**MGAL_10B007732 (K Homology domain-containing protein), Mytilus galloprovincialis**

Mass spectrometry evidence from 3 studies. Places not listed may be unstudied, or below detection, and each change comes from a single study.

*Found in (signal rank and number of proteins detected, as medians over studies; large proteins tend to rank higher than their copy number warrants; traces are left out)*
  gill — no. 110 of 3600 (1 study)
  hemocytes — no. 270 of 1100 (1 study)
  oocytes — no. 820 of 2700 (1 study)